**I79_011715 (V-type proton ATPase subunit a) in Cricetulus griseus**

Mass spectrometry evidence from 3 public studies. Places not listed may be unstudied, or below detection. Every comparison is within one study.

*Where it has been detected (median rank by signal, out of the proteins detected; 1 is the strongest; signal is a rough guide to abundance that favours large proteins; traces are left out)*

CHO-K1GS cells — no. 2500 of 4700 (1 study)
CHO-K1 cells — no. 2800 of 5000 (2 studies, 2700 to 2900)

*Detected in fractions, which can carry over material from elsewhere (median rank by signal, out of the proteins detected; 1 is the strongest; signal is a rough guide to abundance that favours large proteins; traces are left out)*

CHO cells, subcellular fractions pooled — no. 1200 of 4600 (1 study)

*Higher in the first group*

stationary phase (168 h) vs exponential growth phase (96 h) — non-antibody-producing CHO-K1GS cells grown in shake-flask culture — 1.6× (n=4)